Vitis vinifera VIT_00s1995g00010 phosphoenolpyruvate carboxykinase (ATP)

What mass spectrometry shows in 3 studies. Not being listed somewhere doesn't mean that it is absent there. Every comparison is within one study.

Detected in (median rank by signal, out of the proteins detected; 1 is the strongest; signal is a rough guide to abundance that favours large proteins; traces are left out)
- berry skin (Vitis vinifera with Vitis berlandieri with Vitis riparia) | rank 170 of 1000 (1 study)
- berry skin (Vitis vinifera with Vitis labrusca) | rank 210 of 820 (1 study)
- berry skin | rank 240 of 1000 (1 study)
- leaf petiole (Vitis vinifera with Grapevine red blotch virus) | rank 1000 of 4000 (1 study)
- leaf petiole | rank 1200 of 3900 (1 study)
- leaf (Vitis vinifera with Grapevine red blotch virus) | rank 1400 of 3000 (1 study)
- leaf | rank 1400 of 2900 (1 study)

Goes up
- veraison vs pre-veraison — berry mesocarp of Niagara Rosada grapevine — 14x (n=3)
- post-veraison vs pre-veraison — berry mesocarp of Niagara Rosada grapevine — 8x (n=3)

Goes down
- post-veraison vs veraison — berry mesocarp of Niagara Rosada grapevine — 1.6x (n=3)